# Tb927.6.3890 (replication factor C, subunit 2, putative), Trypanosoma brucei

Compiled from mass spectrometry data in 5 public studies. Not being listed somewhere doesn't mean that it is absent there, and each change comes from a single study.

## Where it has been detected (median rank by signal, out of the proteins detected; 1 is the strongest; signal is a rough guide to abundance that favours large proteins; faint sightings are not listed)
cultured cells — rank 1100 of 3700 (3 studies, 790 to 1200)
bloodstream form — rank 1400 of 3900 (1 study)

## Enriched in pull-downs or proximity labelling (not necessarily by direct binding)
eYFP-MVP1 pull-down vs untagged parental control, Triton X-100 low salt, in anti-GFP pull-downs from procyclic-form Trypanosoma brucei brucei cells: 6.6-fold (n=3)